Cfi (Complement factor I) in Mus musculus

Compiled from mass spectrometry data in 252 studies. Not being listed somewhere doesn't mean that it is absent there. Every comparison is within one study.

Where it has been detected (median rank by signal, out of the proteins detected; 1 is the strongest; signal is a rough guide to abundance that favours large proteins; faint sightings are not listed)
synovial fluid — #39 of 2000 (1 study)
efferent mesenteric lymph — #31 of 350 (1 study)
afferent mesenteric lymph — #33 of 330 (1 study)
ascites — #78 of 1500 (2 studies, 72 to 84)
blood serum — #48 of 350 (7 studies, 33 to 71)
blood plasma — #62 of 440 (19 studies, middle half 55 to 66)
amniotic fluid — #71 of 530 (1 study)
bronchoalveolar lavage fluid — #84 of 690 (4 studies, 67 to 190)
peritoneal fluid — #47 of 160 (1 study)
blood plasma (Mus musculus with Candida albicans) — #85 of 450 (1 study)
cerebrospinal fluid — #140 of 900 (8 studies, middle half 120 to 160)
urine — #180 of 610 (5 studies, 110 to 260)
mammary xenograft tumor (Homo sapiens with Mus musculus) — #850 of 8100 (1 study)
subcutaneous adipose tissue — #800 of 6200 (2 studies, 220 to 1400)
visceral adipose tissue — #820 of 6300 (2 studies, 330 to 1300)
saliva — #560 of 2700 (1 study)
bloodstream-form parasites (Trypanosoma brucei brucei with Mus musculus) — #820 of 5300 (1 study)
feces (microbial community with Mus musculus) — #340 of 750 (1 study)
subcutaneous white adipose tissue — #980 of 6100 (3 studies, 690 to 1300)
Paneth cells (Mus musculus with Salmonella enterica) — #910 of 4600 (1 study)
Paneth cells — #920 of 4600 (1 study)
diaphragm — #1200 of 6100 (1 study)
epididymal white adipose tissue — #1200 of 5500 (4 studies, 470 to 1400)
left atrium — #1200 of 5300 (2 studies, 930 to 1400)
adipose tissue — #1400 of 6500 (1 study)
right atrium — #1300 of 5500 (2 studies, 920 to 1600)
gonadal white adipose tissue — #580 of 1000 (1 study)
thoracic aorta — #1600 of 7900 (1 study)
heart left ventricle — #1300 of 4600 (4 studies, 1100 to 1400)
pancreatic ductal adenocarcinoma xenograft (Homo sapiens with Mus musculus) — #1100 of 2800 (1 study)
lung tumor — #1400 of 4400 (1 study)
gonadal adipose tissue — #1700 of 6400 (1 study)
aorta — #1400 of 4000 (4 studies, 1100 to 3200)
muscle — #1300 of 3500 (2 studies, 1200 to 1500)
lung — #1800 of 6000 (16 studies, middle half 1100 to 2400)
tendon — #1200 of 3000 (2 studies, 830 to 1600)
brown adipose tissue — #1600 of 4600 (9 studies, middle half 1200 to 1800)
heart — #1500 of 4200 (24 studies, middle half 990 to 2000)
sciatic nerve — #1800 of 5500 (6 studies, 1300 to 2000)
left ventricle — #1700 of 4900 (4 studies, 1200 to 2100)
stomach — #2200 of 7700 (3 studies, 2100 to 4200)
peripheral nerve — #1400 of 2900 (1 study)
neuroblastoma tumor — #2300 of 8200 (2 studies, 1400 to 3300)
liver — #1900 of 5200 (66 studies, middle half 1600 to 2500)
ovary — #2400 of 6900 (2 studies, 2000 to 2700)
intestine — #2200 of 6000 (4 studies, 1000 to 3200)
soleus muscle — #2000 of 4800 (5 studies, 1100 to 3200)
abscess interface (Mus musculus with Staphylococcus aureus) — #1400 of 2200 (1 study)
embryo head — #2700 of 7400 (1 study)
colon — #2900 of 8200 (4 studies, 1200 to 4000)
right ventricle — #2300 of 4900 (3 studies, 1300 to 3200)
skin — #2500 of 5500 (2 studies, 1300 to 3700)
hepatocytes — #2800 of 7100 (2 studies, 2600 to 3100)
heart infarct border zone — #1800 of 2900 (1 study)
kidney — #2600 of 5900 (15 studies, middle half 2300 to 3400)
skeletal muscle — #2100 of 3700 (10 studies, middle half 1600 to 2200)
cardiomyocytes — #2600 of 5500 (1 study)
quadriceps muscle — #2300 of 4200 (2 studies, 1900 to 2700)
bone marrow — #3100 of 7600 (2 studies)
spleen — #3300 of 8100 (7 studies, 1100 to 4800)
colon epithelial cells — #3300 of 7700 (1 study)
gastrocnemius muscle — #2700 of 4700 (2 studies)
sublingual gland — #2500 of 3900 (1 study)
testis — #3400 of 7200 (5 studies, 1800 to 4500)
dorsal root ganglion — #3900 of 8800 (2 studies, 3800 to 4100)
jejunum — #3700 of 7600 (2 studies, 3000 to 4400)
submandibular gland — #2600 of 3900 (1 study)
small intestine — #3600 of 6900 (1 study)
paw skin — #3600 of 6900 (2 studies, 3200 to 4000)
pancreas — #3900 of 7400 (2 studies, 3300 to 4400)
pancreatic epithelial cells — #3400 of 5400 (1 study)
spinal cord neural stem cells — #3500 of 5400 (1 study)
ileum — #4100 of 6100 (1 study)
proximal colon — #4100 of 5900 (1 study)
gonadal white adipocytes — #5100 of 7600 (1 study)
thymus — #5200 of 8000 (1 study)
brain — #6900 of 9900 (1 study)

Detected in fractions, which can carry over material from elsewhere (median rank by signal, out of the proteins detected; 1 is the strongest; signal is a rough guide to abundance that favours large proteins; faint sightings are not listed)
reprogrammed hepatocytes, culture medium — #14 of 1700 (1 study)
blood serum, glycoprotein enrichment — #26 of 600 (1 study)
primary hepatocytes, culture medium — #130 of 2900 (1 study)
blood plasma, depleted of abundant proteins — #33 of 180 (1 study)
blood serum, depleted of abundant proteins — #89 of 740 (5 studies, 46 to 400)
blood plasma, extracellular vesicles — #160 of 1500 (3 studies, 150 to 380)
blood serum, HDL — #100 of 610 (1 study)
8661 pancreatic cancer cells, culture medium — #220 of 2600 (1 study)
blood serum, VLDL — #260 of 960 (1 study)
bone marrow neutrophils, neutrophil extracellular traps (Mus musculus with SFTS virus) — #700 of 4200 (1 study)
heart left ventricle, soluble fraction — #870 of 5500 (1 study)
tail tendon, soluble fraction — #620 of 2600 (1 study)
liver, post-nuclear supernatant — #860 of 3800 (1 study)
gonadal white adipocytes, culture medium — #1700 of 6900 (1 study)

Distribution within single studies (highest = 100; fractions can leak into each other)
liver 100, kidney 89, brain 40
subcutaneous white adipose tissue 100, gonadal adipose tissue 63, heart 48, lung 35, down to brain 7
sciatic nerve 100, dorsal root ganglion 40, paw skin 31

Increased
amniotic fluid of mouse fetuses; day 17 vs day 11: 3.2× (n=3)
aorta arch of adult male Ldlr-/- mice; high-fat diet vs normal chow diet: 2.1× (n=5)
aorta of Ldlr-deficient mice; high-fat diet vs regular chow diet, 6 months: 2.6× (n=4)
tibial bone marrow of adult male C57BL/6JCrl mice; adenine-induced chronic kidney disease vs control diet, both vehicle-treated: 1.8× (n=5)
distal colon of mice; treated vs untreated: 2.4× (n=8)
inguinal white adipose tissue of adult male C57BL/6J mice; high-fat diet-induced obesity vs chow-fed control: 1.6× (n=5)
kidney of adult mice; unilateral ureteral obstruction vs sham operation: 14× (n=5)
mitochondria isolated from liver of adult C3H/HeJ mice; DEN-induced tumor vs saline-treated liver: 4.2× (n=8)
mitochondria isolated from liver of adult C3H/HeJ mice; DEN-induced tumor vs nontumor tissue of DEN-treated mice: 3.2× (n=9)
liver of male C57BL/6 mice; CCl4 vs olive oil control: 1.5× (n=3)
liver of mice; advanced NASH (fibrotic) vs normal: 1.7× (n=8)
lung of adult C57BL/6J mice; bleomycin (21 days) vs PBS, in wild type: 2.2× (n=3)
pancreas of mice; cerulein-induced acute pancreatitis vs sham: 2.7× (n=6)
proximal colon of mice; treated vs untreated: 2.2× (n=8)
right ventricle of mice; Pkp2 conditional knockout vs control: 1.6× (n=5)
right ventricle of male C57BL/6J mice; old (20 months) vs young (3 months): 1.6× (n=5)
tears of adult female mice; corneal abrasion (18 h) vs basal, in Pax6+/+ mice: quantified only in Female WT abraded (n=5)
tears of adult female mice; corneal abrasion (18 h) vs basal, in Pax6+/- mutant mice: 6× (n=5)
testis of 11-month-old male mice; human aromatase overexpression (AROM+) vs wild type: 3.3× (n=3)

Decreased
blood plasma of haptoglobin-knockout mice; 5 days after Trypanosoma brucei brucei infection vs before infection, in haptoglobin-knockout mice: 2× (n=4)
DTT/ACN-treated serum of adult male DBA/2 mice; malaria-associated ARDS at 9 days post-infection vs uninfected control: 2.5× (n=4)
decellularized extracellular matrix of colon from mice; DSS colitis day 80 vs healthy: 5.8× (n=5)
epididymal visceral white adipose tissue of mice; 4 weeks high-fat diet then 4 weeks chow vs 8 weeks regular chow: 13× (n=5)
conditioned medium (secretome) of cultured wild-type mouse hepatocytes; TGFB1 vs untreated, in wild-type hepatocytes: 4.2× (n=4)
kidney of C57BL/6J mice; 4 weeks vs 1 week of age: 1.6× (n=10)
liver of BALB/c nude mice; SEKI melanoma xenograft cachexia vs tumour-free controls, females: 1.7× (n=2)
liver of BALB/c nude mice; SEKI melanoma xenograft cachexia vs tumour-free controls, males: 1.8× (n=2)
liver of male C57BL/6 mice; NPLC0393 vs no NPLC0393, both with CCl4: 1.8× (n=3)
liver of mice; liver-specific Lonp1 knockout vs wild type: 2.3× (n=3)
lung of adult C57BL/6J mice; Adh5 knockout vs wild type, both bleomycin-treated: 1.8× (n=3)
primary hepatocytes isolated from liver of adult male C57BL/6NTac mice and 2D-cultured vs liver of adult male C57BL/6NTac mice; 24 h 2D culture of primary hepatocytes vs whole liver: 2.6× (n=8)
back skin of adult mice; zileuton vs vehicle gel, both with imiquimod: 1.5× (n=6)

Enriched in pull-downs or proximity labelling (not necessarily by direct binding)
streptavidin pull-downs of blood plasma from mice with hepatocyte-targeted AAV-TBG TurboID; ER-targeted TurboID vs control AAV: 10× (n=3)
streptavidin pull-downs of blood plasma from mice with hepatocyte-targeted AAV-TBG TurboID; membrane-tethered TurboID vs control AAV: 11× (n=3)

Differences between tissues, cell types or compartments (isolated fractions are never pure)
Mus musculus; dorsal spinal cord vs dorsal root ganglia: quantified only in DRG (n=6)
Mus musculus; kidney vs brain: 2.2× higher (n=2)
Mus musculus; liver vs brain: 2.5× higher (n=2)
soleus muscle of mice, dissected into parts; tendon vs muscle-tendon junction: 4.7× higher (n=4)

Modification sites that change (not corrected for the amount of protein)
S24 O-GalNAc glycosylation (Q61129): submandibular gland of six-month-old male mice; Galnt3 knockout vs wild type: 2× lower (n=2)